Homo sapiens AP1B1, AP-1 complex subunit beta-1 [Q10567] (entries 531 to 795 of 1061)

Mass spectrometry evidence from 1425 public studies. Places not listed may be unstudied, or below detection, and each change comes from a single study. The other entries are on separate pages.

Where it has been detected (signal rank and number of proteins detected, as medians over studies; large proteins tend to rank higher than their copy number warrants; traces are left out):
- HGEK-16 gingival keratinocytes [#970 of 3100 (1 study)]
- CD34+ hematopoietic stem/progenitor cells [#1500 of 7000 (1 study)]
- SW480 cells [#1400 of 6500 (7 studies, 460 to 2100)]
- prostate [#880 of 2500 (3 studies, 800 to 950)]
- LS174T cells [#1200 of 4700 (2 studies, 1000 to 1400)]
- exocrine pancreas parenchyma [#870 of 2500 (1 study)]
- MDA-MB-231 cells [#1100 of 4300 (34 studies, middle half 990 to 1400)]
- SeAx cells [#1000 of 3500 (1 study)]
- skull [#1100 of 4200 (2 studies, 1100 to 1200)]
- THP-1 macrophages (Homo sapiens with Vaccinia virus) [#1500 of 7200 (1 study)]
- hepatic progenitor cells [#1000 of 3400 (1 study)]
- iPSC-derived cardiomyocytes [#1400 of 6000 (7 studies, 660 to 2000)]
- ovarian carcinoma [#1200 of 4400 (1 study)]
- vertebra bone marrow [#1300 of 5400 (1 study)]
- lung [#980 of 3100 (9 studies, middle half 830 to 990)]
- MKL-1 cells (Homo sapiens with Merkel cell polyomavirus) [#1100 of 3900 (1 study)]
- SUM159PT cells [#1300 of 5600 (5 studies, 350 to 2100)]
- cerebral organoids [#1400 of 5700 (8 studies, middle half 890 to 1800)]
- LOUCY cells [#1100 of 3600 (1 study)]
- myocardium [#1400 of 6000 (1 study)]
- HT-1080 cells [#1200 of 4600 (4 studies, 820 to 1900)]
- HPNE cells [#1300 of 4900 (1 study)]
- dermis [#900 of 2500 (2 studies, 520 to 1300)]
- UPMM3 cells [#1000 of 3200 (1 study)]
- cartilage chondrocytes [#1000 of 3100 (1 study)]
- KM12SM cells [#1500 of 6700 (1 study)]
- breast [#1400 of 5900 (3 studies, 1100 to 1600)]
- sperm [#920 of 2600 (9 studies, middle half 640 to 1100)]
- intermediate monocytes [#1200 of 4100 (1 study)]
- neural progenitor cells [#1500 of 7300 (3 studies, 1200 to 2300)]
- pluripotent stem cell-derived neurons [#1200 of 4100 (1 study)]
- limbal epithelial stem cells [#1200 of 4100 (1 study)]
- epithelial cells [#970 of 2900 (1 study)]
- A375R cells [#1400 of 5600 (1 study)]
- skeletal muscle myotubes [#1100 of 3400 (2 studies, 790 to 1400)]
- A549 cells [#1500 of 6300 (25 studies, middle half 1300 to 1800)]
- 451Lu cells [#1200 of 4000 (1 study)]
- Huh-7 Lunet cells [#960 of 2700 (1 study)]
- GSC456 glioblastoma stem cells [#1500 of 7000 (1 study)]
- OVCAR-3 cells [#1700 of 8700 (2 studies, 880 to 2600)]
- MKN45 cells [#910 of 2400 (1 study)]
- UPMM2 cells [#1000 of 3000 (1 study)]
- UPMD2 cells [#1000 of 3200 (1 study)]
- lymph node [#840 of 2000 (1 study)]
- pericytes [#1500 of 6500 (1 study)]
- red blood cells [#530 of 800 (2 studies, 490 to 560)]
- Huh7 cells (Homo sapiens with Severe acute respiratory syndrome coronavirus 2) [#1400 of 5900 (2 studies, 920 to 1900)]
- embryo [#650 of 1200 (1 study)]
- SCC61 cells [#1100 of 3300 (1 study)]
- saliva [#650 of 1200 (1 study)]
- HCCLM3 cells [#1400 of 5800 (1 study)]
- RPMI-8226 cells [#1500 of 6200 (2 studies, 1300 to 1700)]
- A431 cells [#1300 of 4400 (3 studies, 610 to 1600)]
- iPSC-derived dopaminergic neurons [#1800 of 8800 (1 study)]
- MIA PaCa-2 cells [#1300 of 5000 (12 studies, middle half 1100 to 1400)]
- 22Rv1 cells [#1300 of 5000 (8 studies, middle half 940 to 1600)]
- HPAF-II cells [#990 of 2700 (3 studies, 520 to 1300)]
- MOLT-4 cells [#1400 of 5600 (2 studies, 1100 to 1800)]
- lung microvascular endothelial cells [#1300 of 4600 (1 study)]
- embryonic stem cells [#1600 of 7100 (6 studies, 300 to 3100)]
- SK-N-BE(2) cells [#1600 of 6600 (2 studies, 1300 to 1800)]
- myoblasts (Homo sapiens with Zika virus) [#1100 of 3300 (1 study)]
- acute myeloid leukemia cells [#1300 of 4300 (1 study)]
- Expi293F cells [#1100 of 3400 (1 study)]
- meningioma [#890 of 2100 (1 study)]
- pancreatic tumor epithelium [#1100 of 3200 (1 study)]
- myoblasts [#990 of 2700 (2 studies, 970 to 1000)]
- choroid plexus organoids [#1500 of 6300 (1 study)]
- THP-1 cells (Homo sapiens with Semliki Forest virus) [#1400 of 4900 (1 study)]
- umbilical vein endothelial cells [#1200 of 4100 (6 studies, 670 to 1700)]
- midbrain organoids [#1300 of 4400 (2 studies, 330 to 2200)]
- meninges [#1000 of 2800 (2 studies, 820 to 1200)]
- brown adipocytes [#1100 of 3100 (1 study)]
- bone marrow stromal cells [#1000 of 2800 (2 studies)]
- teratoma [#1100 of 3400 (1 study)]
- iPSC-derived cardiac cells [#1600 of 6800 (1 study)]
- OVCAR-8 cells [#1600 of 6300 (2 studies, 1200 to 1900)]
- stem cell-derived islets [#1300 of 4700 (1 study)]
- KM12C cells [#1600 of 6800 (1 study)]
- Flp-In T-REx 293 cells [#1800 of 8300 (1 study)]
- epidermal keratinocytes [#1100 of 3400 (2 studies, 1100 to 1200)]
- carotid atherosclerotic plaque [#1100 of 3000 (2 studies, 730 to 1400)]
- HLE-B3 cells [#1300 of 4600 (1 study)]
- HepaRG cells [#920 of 2200 (3 studies, 380 to 1200)]
- tonsil [#1200 of 3600 (2 studies, 1000 to 1300)]
- A-498 cells [#1400 of 5300 (2 studies, 1300 to 1600)]
- SNU-475 cells [#630 of 1000 (1 study)]
- EBC-1 cells [#1400 of 5000 (2 studies, 1100 to 1700)]
- Jurkat cells [#1600 of 6500 (13 studies, middle half 1200 to 1700)]
- HPB-ALL cells [#1100 of 3200 (1 study)]
- H460 cells [#1400 of 4800 (2 studies, 910 to 1800)]
- astrocytes (Homo sapiens with Severe acute respiratory syndrome coronavirus 2) [#1500 of 5600 (1 study)]
- gingival crevicular fluid (Homo sapiens with microbial community) [#990 of 2500 (1 study)]
- CCRF-CEM cells [#1200 of 3600 (1 study)]
- PeTa cells [#1200 of 3700 (1 study)]
- NCI-H838 cells [#1100 of 3100 (1 study)]
- HFE cells [#820 of 1700 (1 study)]
- HFFF2 cells [#1600 of 6700 (1 study)]
- C1R cells [#950 of 2200 (1 study)]
- astrocytes (Homo sapiens with Human immunodeficiency virus 1 with Severe acute respiratory syndrome coronavirus 2) [#1500 of 5600 (1 study)]
- LGG275 astrocytoma cells [#1500 of 5300 (1 study)]
- distal colon [#800 of 1600 (1 study)]
- premotor cortex [#1200 of 3700 (1 study)]
- PEER cells [#1200 of 3400 (1 study)]
- terminal ileum [#800 of 1500 (1 study)]
- LUHMES cells [#1400 of 4700 (2 studies, 650 to 2200)]
- ALL-SIL cells [#1200 of 3300 (1 study)]
- iPSC-derived podocytes [#1200 of 3400 (1 study)]
- hepatocyte-like cells [#1200 of 3300 (1 study)]
- SW620 cells [#1700 of 6500 (5 studies, 490 to 1800)]
- proximal colon [#810 of 1600 (1 study)]
- pelvis bone marrow [#1500 of 5500 (1 study)]
- cortical plate [#1100 of 2600 (1 study)]
- cardiac fibroblasts [#1200 of 3200 (2 studies, 1100 to 1300)]
- Hs68 cells [#700 of 1200 (1 study)]
- MO3.13 cells [#920 of 2000 (3 studies, 900 to 1200)]
- type 1 skeletal muscle fibers [#900 of 1900 (1 study)]
- RCC4 cells [#1700 of 6300 (1 study)]
- SW48 cells [#1200 of 3400 (1 study)]
- anus [#1100 of 2600 (1 study)]
- SNU-387 cells [#1700 of 6300 (2 studies, 1200 to 2100)]
- tear fluid and conjunctival cells [#690 of 1100 (1 study)]
- ascending colon [#1000 of 2300 (1 study)]
- iPSC-derived cardiomyocyte differentiation culture [#1400 of 4400 (1 study)]
- SK-MEL-2 cells [#1700 of 6600 (1 study)]
- A549 cells (Homo sapiens with Influenza B virus) [#1500 of 5300 (1 study)]
- induced regulatory T cells [#1200 of 3500 (1 study)]
- lung alveoli [#860 of 1700 (1 study)]
- peripheral blood leukocytes [#1300 of 4100 (1 study)]
- amnion [#970 of 2100 (1 study)]
- uterine fluid [#1000 of 2400 (1 study)]
- upper respiratory tract swabs (Homo sapiens with Severe acute respiratory syndrome coronavirus 2) [#740 of 1200 (1 study)]
- HT-29 cells [#1800 of 7100 (6 studies, 780 to 2400)]
- gingiva [#810 of 1400 (1 study)]
- pancreatic cancer cells [#1600 of 5900 (2 studies, 1400 to 1900)]
- SUIT-2 cells [#1000 of 2300 (2 studies, 590 to 1500)]
- mitral valve [#1200 of 3000 (1 study)]
- 143B cells [#1400 of 4500 (1 study)]
- C3A cells [#1300 of 3400 (1 study)]
- thymus [#1200 of 3100 (1 study)]
- tumor interstitial fluid [#1000 of 2200 (1 study)]
- RPTEC/TERT1 cells [#1300 of 3300 (2 studies, 1100 to 1500)]
- iPSC-derived cardioids [#1500 of 4600 (1 study)]
- RKO cells [#1600 of 5200 (9 studies, middle half 940 to 1800)]
- myospheres [#1100 of 2500 (1 study)]
- C-28/I2 cells [#1400 of 3800 (1 study)]
- KYSE-270 cells [#2000 of 8300 (1 study)]
- AMO-1 cells [#1600 of 5300 (1 study)]
- differentiated neural progenitor cells [#1700 of 5900 (1 study)]
- pancreatic ductal adenocarcinoma xenograft (Homo sapiens with Mus musculus) [#1200 of 2800 (1 study)]
- KARPAS-45 cells [#1300 of 3400 (1 study)]
- Huh7 cells (Homo sapiens with Dengue virus) [#940 of 1800 (1 study)]
- HSB-2 cells [#1300 of 3300 (1 study)]
- frontal lobe [#1200 of 3000 (1 study)]
- SK-N-SH cells (Homo sapiens with Severe acute respiratory syndrome coronavirus 2) [#1500 of 4600 (1 study)]
- iPSC-derived midbrain progenitor cells [#1800 of 6700 (1 study)]
- mature scar [#840 of 1400 (1 study)]
- MDA-MB-435 cells [#1000 of 2000 (1 study)]
- subcutaneous adipose tissue [#1400 of 3900 (3 studies, 1300 to 1500)]
- HD-MB03 cells [#1500 of 4300 (2 studies, 1300 to 1700)]
- SK-MEL-239 cells [#1500 of 4700 (1 study)]
- metastatic pancreatic ductal adenocarcinoma tumor [#1900 of 7000 (1 study)]
- ChiPS4 cells [#1400 of 3900 (1 study)]
- AC16 cells (Homo sapiens with Severe acute respiratory syndrome coronavirus 2) [#1500 of 4400 (1 study)]
- bile [#1000 of 2000 (2 studies, 820 to 1200)]
- HCT-15 cells [#1700 of 5900 (2 studies, 1000 to 2400)]
- ERα-CALUX cells [#1600 of 4700 (1 study)]
- MOLT-16 cells [#1300 of 3400 (1 study)]
- aortic smooth muscle cells [#1600 of 5300 (1 study)]
- A549 cells (Homo sapiens with Influenza A virus) [#1900 of 7100 (4 studies, 1400 to 3200)]
- EA.hy926 cells [#2000 of 7900 (2 studies, 1500 to 2500)]
- luminal progenitor cells [#1700 of 5800 (1 study)]
- P12-ICHIKAWA cells [#1300 of 3300 (1 study)]
- pericytes (Homo sapiens with Human immunodeficiency virus 1 with Severe acute respiratory syndrome coronavirus 2) [#1800 of 6500 (1 study)]
- Caki-1 cells [#1200 of 2800 (2 studies, 990 to 1400)]
- H1975 cells [#1300 of 3000 (1 study)]
- HFF-1 cells (Homo sapiens with Monkeypox virus) [#1300 of 3000 (1 study)]
- duodenum [#890 of 1500 (1 study)]
- U-87 MG cells [#1700 of 5200 (4 studies, 380 to 2100)]
- iPSC-derived neural stem cells (Homo sapiens with Dengue virus) [#900 of 1500 (1 study)]
- pericytes (Homo sapiens with Severe acute respiratory syndrome coronavirus 2) [#1900 of 6500 (1 study)]
- SK-N-BE(2) cells (Homo sapiens with Human alphaherpesvirus 3) [#1700 of 5600 (1 study)]
- mammary xenograft tumor (Homo sapiens with Mus musculus) [#2100 of 8100 (1 study)]
- olfactory mucosa [#1300 of 3300 (1 study)]
- seminal vesicle [#990 of 1800 (1 study)]
- 92-1 cells [#1300 of 2900 (1 study)]
- intestine [#1100 of 2400 (2 studies, 810 to 1500)]
- iPSC-derived neural stem cells [#910 of 1500 (1 study)]
- gastric tumor tissue [#900 of 1500 (1 study)]
- Caki-2 cells [#1300 of 3300 (1 study)]
- colon cancer cells [#1900 of 6100 (1 study)]
- HCA2 fibroblasts [#1100 of 2000 (1 study)]
- neural stem cell spheroids [#1200 of 2600 (1 study)]
- anterior lens capsule [#1800 of 5500 (1 study)]
- drain fluid [#930 of 1500 (1 study)]
- heart left ventricle [#2000 of 6800 (2 studies, 1700 to 2300)]
- carotid artery [#1100 of 2200 (1 study)]
- WPMY-1 cells [#1300 of 3100 (1 study)]
- KGN cells [#1600 of 4100 (3 studies, 1300 to 2000)]
- gastric tumor tissue immune cells [#1000 of 1600 (1 study)]
- ventricular zone [#1300 of 2600 (1 study)]
- interventricular septum [#1800 of 5400 (1 study)]
- skeletal muscle [#1400 of 3000 (7 studies, 1200 to 2700)]
- type 2 skeletal muscle fibers [#1100 of 1900 (1 study)]
- NCI-H1650 cells [#1400 of 3300 (1 study)]
- SK-HEP-1 cells [#1500 of 3600 (1 study)]
- kidney organoids [#1600 of 3800 (2 studies, 990 to 2100)]
- B cells [#1400 of 2900 (3 studies, 430 to 1800)]
- CD8+ T cells [#1300 of 2600 (3 studies, 680 to 1500)]
- lymph node perfusate [#970 of 1500 (1 study)]
- HMEC-1 cells [#1500 of 3300 (1 study)]
- iPSC-derived neural stem cells (Homo sapiens with Zika virus) [#980 of 1500 (1 study)]
- WM-266-4 cells [#1300 of 2500 (1 study)]
- A549-ACE2 cells [#1900 of 5700 (3 studies, 500 to 2100)]
- metastatic tumor [#1200 of 2100 (1 study)]
- appendix [#1200 of 2000 (1 study)]
- cancer cell lines [#2100 of 6900 (2 studies, 390 to 3900)]
- B-ALL cells [#1100 of 1800 (1 study)]
- ovary [#1600 of 3600 (2 studies, 1100 to 2000)]
- Capan-2 cells [#1300 of 2400 (3 studies, 530 to 1400)]
- KMS-34 cells [#1800 of 4700 (1 study)]
- alveolar type 2 epithelial cells [#1300 of 2600 (1 study)]
- rectal cancer [#1700 of 4000 (1 study)]
- SQ20B cells [#1500 of 3200 (1 study)]
- SCC-25 cells [#1500 of 3300 (1 study)]
- CuFi-5 cells [#1600 of 3700 (1 study)]
- pancreatic stroma [#1200 of 2000 (1 study)]
- brainstem organoids [#1400 of 3000 (1 study)]
- infected red blood cells (Plasmodium falciparum with Homo sapiens) [#1200 of 1900 (1 study)]
- Huh7 cells (Homo sapiens with Zika virus) [#1100 of 1800 (1 study)]
- lung airway cells [#1000 of 1500 (1 study)]
- skull bone marrow [#1800 of 4300 (1 study)]
- A549-ACE2 cells (Homo sapiens with Severe acute respiratory syndrome-related coronavirus) [#2000 of 5700 (1 study)]
- K029A cells [#2200 of 6600 (1 study)]
- CHP-212 cells [#1200 of 1900 (1 study)]
- A549-ACE2 cells (Homo sapiens with Severe acute respiratory syndrome coronavirus 2) [#2000 of 5700 (3 studies, 500 to 2100)]
- ABC-1 cells [#1600 of 3300 (1 study)]
- ACH-3P cells [#1400 of 2600 (1 study)]
- A549 cells (Homo sapiens with Human adenovirus C serotype 5) [#2000 of 5600 (1 study)]
- UMRC-2 cells [#1300 of 2400 (1 study)]
- internal thoracic artery endothelial cells [#1500 of 3000 (1 study)]
- H4 cells [#2000 of 5100 (1 study)]
- HSC-6 cells [#1600 of 3200 (1 study)]
- diffuse intrinsic pontine glioma cells [#1600 of 3300 (1 study)]
- 786-O cells [#1200 of 1900 (2 studies, 1000 to 1400)]
- lung adenocarcinoma cells [#2400 of 7100 (2 studies, 1300 to 3400)]
- H292 cells [#1200 of 1700 (1 study)]
- glioblastoma tumor [#1600 of 3100 (1 study)]
- ACHN cells [#1700 of 3400 (1 study)]
- imBMEP-A cells [#1700 of 3500 (1 study)]
- adrenal medulla [#1400 of 2400 (1 study)]
- neurons [#2200 of 5800 (1 study)]
- Huh7 cells (Homo sapiens with Poliovirus) [#1200 of 1800 (1 study)]
- glioblastoma stem cells [#1600 of 2900 (2 studies, 1400 to 1800)]
- OV81.2 cells [#2500 of 7200 (1 study)]
- regulatory T cells [#1600 of 3100 (1 study)]
- MD55A3 cells [#2500 of 7700 (1 study)]
- CD3+ T cells [#1600 of 3100 (1 study)]
- conventional CD4+ T cells [#1600 of 3000 (1 study)]
- H1944 cells [#1500 of 2700 (1 study)]
- telencephalic organoids [#2300 of 5900 (1 study)]
- pancreatic tumor stroma [#1300 of 1900 (1 study)]
- blastocyst [#2200 of 5800 (1 study)]
- OE33 cells [#2000 of 4600 (2 studies, 1600 to 2400)]
- double-positive cells [#2300 of 5800 (1 study)]